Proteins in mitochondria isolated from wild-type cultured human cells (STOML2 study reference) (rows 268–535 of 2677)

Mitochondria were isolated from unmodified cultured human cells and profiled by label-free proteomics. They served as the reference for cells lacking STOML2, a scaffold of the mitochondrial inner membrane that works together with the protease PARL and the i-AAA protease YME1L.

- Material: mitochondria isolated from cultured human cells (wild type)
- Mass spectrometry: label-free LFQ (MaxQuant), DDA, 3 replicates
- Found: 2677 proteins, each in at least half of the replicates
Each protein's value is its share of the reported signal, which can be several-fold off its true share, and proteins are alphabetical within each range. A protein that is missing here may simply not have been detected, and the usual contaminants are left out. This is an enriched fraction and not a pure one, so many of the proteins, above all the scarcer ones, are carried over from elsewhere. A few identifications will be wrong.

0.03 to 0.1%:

| gene | protein | usual location |
| --- | --- | --- |
| AASS | Alpha-aminoadipic semialdehyde synthase, mitochondrial | mitochondrion |
| ACAD9 | Complex I assembly factor ACAD9, mitochondrial | mitochondrion |
| ACADSB | Short/branched chain specific acyl-CoA dehydrogenase, mitochondrial | mitochondrion |
| ACADVL | Very long-chain specific acyl-CoA dehydrogenase, mitochondrial | mitochondrion |
| ACLY | ATP-citrate synthase | cytoplasm and cytosol |
| ACOT1/ACOT2 | Acyl-coenzyme A thioesterase 1 | cytoplasm and cytosol |
| ACOT9 | Acyl-coenzyme A thioesterase 9, mitochondrial | mitochondrion |
| ACSL4 | Long-chain-fatty-acid--CoA ligase 4 | mitochondrion and peroxisome |
| AGPS | Alkyldihydroxyacetonephosphate synthase, peroxisomal | peroxisome |
| AK4 | Adenylate kinase 4, mitochondrial | mitochondrion |
| ALDH5A1 | Succinate-semialdehyde dehydrogenase, mitochondrial | mitochondrion |
| ALDH6A1 | Methylmalonate-semialdehyde/malonate-semialdehyde dehydrogenase [acylating], mitochondrial | mitochondrion |
| ALYREF | THO complex subunit 4 | nucleus and cytoplasm |
| AP2A1 | AP-2 complex subunit alpha-1 | cell membrane and membrane |
| AP2B1 | AP-2 complex subunit beta | cell membrane and membrane |
| APOO | MICOS complex subunit MIC26 | mitochondrion and secreted |
| ARL8A | ADP-ribosylation factor-like protein 8A | late endosome membrane and lysosome |
| ASAH1 | Acid ceramidase | lysosome and secreted |
| ATP2B1 | Plasma membrane calcium-transporting ATPase 1 | cell membrane and basolateral cell membrane |
| ATP5IF1 | ATPase inhibitor, mitochondrial | mitochondrion |
| ATP5MF | ATP synthase F(0) complex subunit f, mitochondrial | mitochondrion |
| ATP5MG | ATP synthase F(0) complex subunit g, mitochondrial | mitochondrion |
| B2M | Beta-2-microglobulin | secreted and cell surface |
| BCKDHA | 2-oxoisovalerate dehydrogenase subunit alpha, mitochondrial | mitochondrion |
| CADM1 | Cell adhesion molecule 1 | cell membrane and synapse |
| CARS2 | Probable cysteine--tRNA ligase, mitochondrial | mitochondrion |
| CAT | Catalase | peroxisome |
| CCDC47 | PAT complex subunit CCDC47 | endoplasmic reticulum and rough endoplasmic reticulum membrane |
| CCT4 | T-complex protein 1 subunit delta | cytoplasm and melanosome |
| CCT5 | T-complex protein 1 subunit epsilon | cytoplasm and cytoskeleton |
| CCT6A | T-complex protein 1 subunit zeta | cytoplasm |
| CCT7 | T-complex protein 1 subunit eta | cytoplasm |
| CDC42 | Cell division control protein 42 homolog | cell membrane and cytoplasm |
| CFL1 | Cofilin-1 | nucleus and cytoplasm |
| CHCHD4 | Mitochondrial intermembrane space import and assembly protein 40 | mitochondrion |
| CISD1 | CDGSH iron-sulfur domain-containing protein 1 | mitochondrion |
| CLPB | Mitochondrial disaggregase | mitochondrion |
| CLPP | ATP-dependent Clp protease proteolytic subunit, mitochondrial | mitochondrion |
| CLPX | ATP-dependent clpX-like chaperone, mitochondrial | mitochondrion |
| CLUH | Clustered mitochondria protein homolog | cytoplasm and cytoplasmic granule |
| CNP | 2',3'-cyclic-nucleotide 3'-phosphodiesterase | membrane and melanosome |
| CNPY2 | Protein canopy homolog 2 | endoplasmic reticulum |
| COA3 | Cytochrome c oxidase assembly factor 3 homolog, mitochondrial | mitochondrion |
| COMT | Catechol O-methyltransferase | cytoplasm and cell membrane |
| COQ8A | Atypical kinase COQ8A, mitochondrial | mitochondrion |
| CORO1C | Coronin-1C | cell membrane and cell projection |
| COX17 | Cytochrome c oxidase copper chaperone | mitochondrion and cytoplasm |
| COX6C | Cytochrome c oxidase subunit 6C | mitochondrion |
| COX7A2 | Cytochrome c oxidase subunit 7A2, mitochondrial | mitochondrion |
| CPT2 | Carnitine O-palmitoyltransferase 2, mitochondrial | mitochondrion |
| CPVL | Probable serine carboxypeptidase CPVL |  |
| CRYZ | Quinone oxidoreductase | cytoplasm |
| CTNNB1 | Catenin beta-1 | cytoplasm and nucleus |
| CTNND1 | Catenin delta-1 | cell junction and adherens junction |
| CTSB | Cathepsin B | lysosome and melanosome |
| CTSD | Cathepsin D | lysosome and melanosome |
| CYCS | Cytochrome c | mitochondrion |
| DAP3 | Small ribosomal subunit protein mS29 | mitochondrion |
| DARS1 | Aspartate--tRNA ligase, cytoplasmic | cytoplasm and cytosol |
| DDOST | Dolichyl-diphosphooligosaccharide--protein glycosyltransferase 48 kDa subunit | endoplasmic reticulum |
| DDX17 | Probable ATP-dependent RNA helicase DDX17 | nucleus and nucleolus |
| DDX21 | Nucleolar RNA helicase 2 | nucleus and nucleolus |
| DDX3X/DDX3Y | ATP-dependent RNA helicase DDX3X | cell membrane and nucleus |
| DIABLO | Diablo IAP-binding mitochondrial protein | mitochondrion and cytoplasm |
| DNAJA3 | DnaJ homolog subfamily A member 3, mitochondrial | mitochondrion and cytoplasm |
| DNASE2 | Deoxyribonuclease-2-alpha | lysosome |
| DNMT1 | DNA (cytosine-5)-methyltransferase 1 | nucleus |
| EBP | 3-beta-hydroxysteroid-Delta(8),Delta(7)-isomerase | endoplasmic reticulum and nucleus |
| ECI2 | Enoyl-CoA delta isomerase 2 | mitochondrion and peroxisome |
| EEA1 | Early endosome antigen 1 | cytoplasm and early endosome membrane |
| EEF1B2 | Elongation factor 1-beta |  |
| EMD | Emerin | nucleus |
| EPB41 | Protein 4.1 | cytoplasm and cytoskeleton |
| EPB41L3 | Band 4.1-like protein 3 | cytoplasm and cytoskeleton |
| EPHX1 | Epoxide hydrolase 1 | microsome membrane and endoplasmic reticulum |
| EPRS1 | Bifunctional glutamate/proline--tRNA ligase | cytoplasm and cytosol |
| ESYT1 | Extended synaptotagmin-1 | endoplasmic reticulum and cell membrane |
| FAM162A | Protein FAM162A | mitochondrion |
| FDFT1 | Squalene synthase | endoplasmic reticulum |
| FECH | Ferrochelatase, mitochondrial | mitochondrion |
| FKBP8 | Peptidyl-prolyl cis-trans isomerase FKBP8 | mitochondrion |
| FLNB | Filamin-B | cytoplasm and cell cortex |
| FLOT1 | Flotillin-1 | cell membrane and endosome |
| FLOT2 | Flotillin-2 | cell membrane and membrane |
| GADD45GIP1 | Large ribosomal subunit protein mL64 | mitochondrion and nucleus |
| GCN1 | Stalled ribosome sensor GCN1 | cytoplasm |
| GLDC | Glycine dehydrogenase (decarboxylating), mitochondrial | mitochondrion |
| GLS | Glutaminase kidney isoform, mitochondrial | mitochondrion and cytoplasm |
| GNAI2 | Guanine nucleotide-binding protein G(i) subunit alpha-2 | cytoplasm and cytoskeleton |
| GNB1 | Guanine nucleotide-binding protein G(I)/G(S)/G(T) subunit beta-1 |  |
| GOLGB1 | Golgin subfamily B member 1 | Golgi |
| GPD2 | Glycerol-3-phosphate dehydrogenase, mitochondrial | mitochondrion |
| GPI | Glucose-6-phosphate isomerase | cytoplasm and secreted |
| GRSF1 | G-rich sequence factor 1 | mitochondrion and cytoplasm |
| GSR | Glutathione reductase, mitochondrial | mitochondrion and cytoplasm |
| HACD3 | Very-long-chain (3R)-3-hydroxyacyl-CoA dehydratase 3 | endoplasmic reticulum |
| HARS2 | Histidine--tRNA ligase, mitochondrial | mitochondrion |
| HDLBP | Vigilin | cytoplasm and nucleus |
| HIBCH | 3-hydroxyisobutyryl-CoA hydrolase, mitochondrial | mitochondrion |
| HINT2 | Adenosine 5'-monophosphoramidase HINT2 | mitochondrion |
| HLA-A | HLA class I histocompatibility antigen, A alpha chain | cell membrane and endoplasmic reticulum |
| HMGB2 | High mobility group protein B2 | nucleus and chromosome |
| HNRNPA0 | Heterogeneous nuclear ribonucleoprotein A0 | nucleus |
| HNRNPAB | Heterogeneous nuclear ribonucleoprotein A/B | nucleus and cytoplasm |
| HNRNPH3 | Heterogeneous nuclear ribonucleoprotein H3 | nucleus |
| HNRNPR | Heterogeneous nuclear ribonucleoprotein R | nucleus and microsome |
| HSD17B12 | Very-long-chain 3-oxoacyl-CoA reductase | endoplasmic reticulum |
| HYOU1 | Hypoxia up-regulated protein 1 | endoplasmic reticulum |
| IDH3G | Isocitrate dehydrogenase [NAD] subunit gamma, mitochondrial | mitochondrion |
| ILF2 | Interleukin enhancer-binding factor 2 | nucleus and nucleolus |
| IPO5 | Importin-5 | cytoplasm and nucleus |
| ITGB1 | Integrin beta-1 | cell membrane and cell projection |
| IVD | Isovaleryl-CoA dehydrogenase, mitochondrial | mitochondrion |
| JUP | Junction plakoglobin | cell junction and adherens junction |
| KIF5B | Kinesin-1 heavy chain | cytoplasm and cytoskeleton |
| KRT8 | Keratin, type II cytoskeletal 8 | cytoplasm and nucleus |
| LAMP1 | Lysosome-associated membrane glycoprotein 1 | lysosome and endosome membrane |
| LAMP2 | Lysosome-associated membrane glycoprotein 2 | lysosome and endosome membrane |
| LBR | Delta(14)-sterol reductase LBR | nucleus and endoplasmic reticulum |
| LGALS3BP | Galectin-3-binding protein | secreted and extracellular space |
| LIN7C | Protein lin-7 homolog C | cell membrane and basolateral cell membrane |
| LMAN1 | Protein ERGIC-53 | endoplasmic reticulum and Golgi |
| LMAN2 | Vesicular integral-membrane protein VIP36 | endoplasmic reticulum and Golgi |
| LMNA | Prelamin-A/C | nucleus and nucleoplasm |
| LYRM7 | Complex III assembly factor LYRM7 | mitochondrion |
| MACROD1 | ADP-ribose glycohydrolase MACROD1 | nucleus |
| MCCC2 | Methylcrotonoyl-CoA carboxylase beta chain, mitochondrial | mitochondrion |
| MIA3 | Transport and Golgi organization protein 1 homolog | endoplasmic reticulum |
| MIF | Macrophage migration inhibitory factor | secreted and cytoplasm |
| MIPEP | Mitochondrial intermediate peptidase | mitochondrion |
| MKI67 | Proliferation marker protein Ki-67 | chromosome and nucleus |
| MMAB | Corrinoid adenosyltransferase MMAB | mitochondrion |
| MRPL37 | Large ribosomal subunit protein mL37 | mitochondrion |
| MRPL46 | Large ribosomal subunit protein mL46 | mitochondrion |
| MRPL53 | Large ribosomal subunit protein mL53 | mitochondrion |
| MRPS18B | Small ribosomal subunit protein mS40 | mitochondrion |
| MRPS22 | Small ribosomal subunit protein mS22 | mitochondrion |
| MRPS23 | Small ribosomal subunit protein mS23 | mitochondrion |
| MRPS25 | Small ribosomal subunit protein mS25 | mitochondrion |
| MRPS27 | Small ribosomal subunit protein mS27 | cytoplasm and mitochondrion |
| MRPS31 | Small ribosomal subunit protein mS31 | mitochondrion |
| MRPS7 | Small ribosomal subunit protein uS7m | mitochondrion |
| MRPS9 | Small ribosomal subunit protein uS9m | mitochondrion |
| MT-CO3 | Cytochrome c oxidase subunit 3 | mitochondrion |
| MTCH2 | Mitochondrial carrier homolog 2 | mitochondrion |
| MTHFD2 | Bifunctional methylenetetrahydrofolate dehydrogenase/cyclohydrolase, mitochondrial | mitochondrion |
| MTPAP | Poly(A) RNA polymerase, mitochondrial | cytoplasm and mitochondrion |
| MTX1 | Metaxin-1 | membrane and mitochondrion |
| MTX2 | Metaxin-2 | mitochondrion |
| MYO1C | Unconventional myosin-Ic | cytoplasm and nucleus |
| NDUFA10 | NADH dehydrogenase [ubiquinone] 1 alpha subcomplex subunit 10, mitochondrial | mitochondrion |
| NDUFA13 | NADH dehydrogenase [ubiquinone] 1 alpha subcomplex subunit 13 | mitochondrion and nucleus |
| NDUFA8 | NADH dehydrogenase [ubiquinone] 1 alpha subcomplex subunit 8 | mitochondrion |
| NDUFAB1 | Acyl carrier protein, mitochondrial | mitochondrion |
| NDUFS3 | NADH dehydrogenase [ubiquinone] iron-sulfur protein 3, mitochondrial | mitochondrion |
| NDUFS5 | NADH dehydrogenase [ubiquinone] iron-sulfur protein 5 | mitochondrion |
| NDUFS6 | NADH dehydrogenase [ubiquinone] iron-sulfur protein 6, mitochondrial | mitochondrion |
| NDUFV1 | NADH dehydrogenase [ubiquinone] flavoprotein 1, mitochondrial | mitochondrion |
| NDUFV3 | NADH dehydrogenase [ubiquinone] flavoprotein 3, mitochondrial | mitochondrion |
| NIPSNAP2 | Protein NipSnap homolog 2 | mitochondrion |
| NONO | Non-POU domain-containing octamer-binding protein | nucleus and nucleolus |
| NPM1 | Nucleophosmin | nucleus and nucleolus |
| NSF | Vesicle-fusing ATPase | cytoplasm |
| NUDT19 | Acyl-coenzyme A diphosphatase NUDT19 | peroxisome |
| NUP210 | Nuclear pore membrane glycoprotein 210 | nucleus and nuclear pore complex |
| OCIAD1 | OCIA domain-containing protein 1 | endosome |
| OXA1L | Mitochondrial inner membrane protein OXA1L | mitochondrion |
| PA2G4 | Proliferation-associated protein 2G4 | cytoplasm and nucleus |
| PABPC1/PABPC3 | Polyadenylate-binding protein 1 | cytoplasm and stress granule |
| PARK7 | Parkinson disease protein 7 | cell membrane and cytoplasm |
| PCBP1 | Poly(rC)-binding protein 1 | nucleus and cytoplasm |
| PCBP2 | Poly(rC)-binding protein 2 | nucleus and cytoplasm |
| PCMT1 | Protein-L-isoaspartate(D-aspartate) O-methyltransferase | cytoplasm and cytosol |
| PDHX | Pyruvate dehydrogenase protein X component, mitochondrial | mitochondrion |
| PGD | 6-phosphogluconate dehydrogenase, decarboxylating | cytoplasm |
| PGK1 | Phosphoglycerate kinase 1 | cytoplasm and cytosol |
| PHGDH | D-3-phosphoglycerate dehydrogenase |  |
| PLXNA1 | Plexin-A1 | cell membrane |
| POLDIP2 | Polymerase delta-interacting protein 2 | mitochondrion and nucleus |
| POLG | DNA polymerase subunit gamma-1 | mitochondrion |
| POLRMT | DNA-directed RNA polymerase, mitochondrial | mitochondrion |
| PPA2 | Inorganic pyrophosphatase 2, mitochondrial | mitochondrion |
| PPP1CC/PPP1CA | Serine/threonine-protein phosphatase PP1-gamma catalytic subunit | cytoplasm and nucleus |
| PPP2R1A | Serine/threonine-protein phosphatase 2A 65 kDa regulatory subunit A alpha isoform | cytoplasm and nucleus |
| PRDX5 | Peroxiredoxin-5, mitochondrial | mitochondrion and cytoplasm |
| PTBP1 | Polypyrimidine tract-binding protein 1 | nucleus |
| PTCD3 | Small ribosomal subunit protein mS39 | mitochondrion |
| PTGES3 | Prostaglandin E synthase 3 | cytoplasm |
| PTK7 | Inactive tyrosine-protein kinase 7 | membrane and cell junction |
| PUS1 | Pseudouridylate synthase 1 homolog | mitochondrion and nucleus |
| RAB10 | Ras-related protein Rab-10 | cytoplasmic vesicle membrane and Golgi |
| RAB5C | Ras-related protein Rab-5C | cell membrane and early endosome membrane |
| RAB7A | Ras-related protein Rab-7a | cytoplasmic vesicle and phagosome membrane |
| RAC1/RAC3/RAC2 | Ras-related C3 botulinum toxin substrate 1 | cell membrane and melanosome |
| RACK1 | Small ribosomal subunit protein RACK1 | cell membrane and cytoplasm |
| RANBP2 | E3 SUMO-protein ligase RanBP2 | nucleus and nuclear pore complex |
| RAP1B/RAP1BL | Ras-related protein Rap-1b | cell membrane and cytoplasm |
| RBMX/RBMXL1 | RNA-binding motif protein, X chromosome | nucleus |
| RCC1 | Regulator of chromosome condensation | nucleus and chromosome |
| RCC2 | Protein RCC2 | nucleus and nucleolus |
| RCN1 | Reticulocalbin-1 | endoplasmic reticulum |
| RHOA | Transforming protein RhoA | cell membrane and cytoplasm |
| RPL12 | Large ribosomal subunit protein uL11 | cytoplasm |
| RPL17 | Large ribosomal subunit protein uL22 | cytoplasm |
| RPL18 | Large ribosomal subunit protein eL18 | cytoplasm and cytosol |
| RPL18A | Large ribosomal subunit protein eL20 | cytoplasm |
| RPL23 | Large ribosomal subunit protein uL14 | cytoplasm |
| RPL23A | Large ribosomal subunit protein uL23 | cytoplasm and nucleus |
| RPL27A | Large ribosomal subunit protein uL15 | cytoplasm |
| RPL3 | Large ribosomal subunit protein uL3 | nucleus and nucleolus |
| RPL7 | Large ribosomal subunit protein uL30 | cytoplasm |
| RPL7A | Large ribosomal subunit protein eL8 | cytoplasm |
| RPL8 | Large ribosomal subunit protein uL2 | cytoplasm |
| RPL9 | Large ribosomal subunit protein uL6 | cytoplasm |
| RPLP2 | Large ribosomal subunit protein P2 |  |
| RPN2 | Dolichyl-diphosphooligosaccharide--protein glycosyltransferase subunit 2 | endoplasmic reticulum |
| RPS12 | Small ribosomal subunit protein eS12 | cytoplasm and nucleus |
| RPS2 | Small ribosomal subunit protein uS5 | cytoplasm and nucleus |
| RPS23 | Small ribosomal subunit protein uS12 | cytoplasm and cytosol |
| RPS3 | Small ribosomal subunit protein uS3 | cytoplasm and nucleus |
| RPS3A | Small ribosomal subunit protein eS1 | cytoplasm and nucleus |
| RPS4X | Small ribosomal subunit protein eS4, X isoform | cytoplasm and nucleus |
| RPSA | Small ribosomal subunit protein uS2 | cell membrane and cytoplasm |
| RRBP1 | Ribosome-binding protein 1 | endoplasmic reticulum |
| RTN4 | Reticulon-4 | endoplasmic reticulum and cell membrane |
| SCO1 | Protein SCO1 homolog, mitochondrial | mitochondrion |
| SCO2 | Protein SCO2 homolog, mitochondrial | mitochondrion |
| SCP2 | Sterol carrier protein 2 | peroxisome and cytoplasm |
| SCRIB | Protein scribble homolog | cell membrane and cell junction |
| SEC63 | Translocation protein SEC63 homolog | endoplasmic reticulum |
| SERBP1 | SERPINE1 mRNA-binding protein 1 | cytoplasm and nucleus |
| SERPINH1 | Serpin H1 | endoplasmic reticulum |
| SFPQ | Splicing factor, proline- and glutamine-rich | nucleus and cytoplasm |
| SLC12A2 | Solute carrier family 12 member 2 | basolateral cell membrane |
| SLC25A10 | Mitochondrial dicarboxylate carrier | mitochondrion |
| SLC25A24 | Mitochondrial adenyl nucleotide antiporter SLC25A24 | mitochondrion |
| SLC25A4 | ADP/ATP translocase 1 | mitochondrion and membrane |
| SMC1A | Structural maintenance of chromosomes protein 1A | nucleus and chromosome |
| SND1 | Staphylococcal nuclease domain-containing protein 1 | cytoplasm and nucleus |
| SOD1 | Superoxide dismutase [Cu-Zn] | cytoplasm and nucleus |
| STT3A | Dolichyl-diphosphooligosaccharide--protein glycosyltransferase subunit STT3A | endoplasmic reticulum |
| SUCLA2 | Succinate--CoA ligase [ADP-forming] subunit beta, mitochondrial | mitochondrion |
| SUCLG2 | Succinate--CoA ligase [GDP-forming] subunit beta, mitochondrial | mitochondrion |
| SUMO2/SUMO4 | Small ubiquitin-related modifier 2 | nucleus and pml body |
| SUPV3L1 | ATP-dependent RNA helicase SUPV3L1, mitochondrial | nucleus and mitochondrion |
| SYNCRIP | Heterogeneous nuclear ribonucleoprotein Q | cytoplasm and microsome |
| TACO1 | Translational activator of cytochrome c oxidase 1 | mitochondrion |
| TAGLN2 | Transgelin-2 |  |
| TARS2 | Threonine--tRNA ligase, mitochondrial | mitochondrion |
| TCP1 | T-complex protein 1 subunit alpha | cytoplasm and cytosol |
| TECR | Very-long-chain enoyl-CoA reductase | endoplasmic reticulum |
| TIMM9 | Mitochondrial import inner membrane translocase subunit Tim9 | mitochondrion |
| TLN1 | Talin-1 | cell projection and ruffle membrane |
| TMPO | Lamina-associated polypeptide 2, isoform alpha | nucleus and chromosome |
| TOMM20 | Mitochondrial import receptor subunit TOM20 homolog | mitochondrion |
| TOP1 | DNA topoisomerase 1 | nucleus and nucleolus |
| TP53 | Cellular tumor antigen p53 | cytoplasm and nucleus |
| TST | Thiosulfate sulfurtransferase | mitochondrion |
| UQCRB | Cytochrome b-c1 complex subunit 7 | mitochondrion |
| UQCRQ | Cytochrome b-c1 complex subunit 8 | mitochondrion |
| UTRN | Utrophin | postsynaptic cell membrane and cytoplasm |
| VARS1 | Valine--tRNA ligase |  |
| VCL | Vinculin | cell membrane and cell junction |
| VCP | Transitional endoplasmic reticulum ATPase | cytoplasm and cytosol |
| XRCC6 | X-ray repair cross-complementing protein 6 | nucleus and chromosome |
| YARS2 | Tyrosine--tRNA ligase, mitochondrial | mitochondrion |
| YME1L1 | ATP-dependent zinc metalloprotease YME1L1 | mitochondrion |
| YWHAZ | 14-3-3 protein zeta/delta | cytoplasm and melanosome |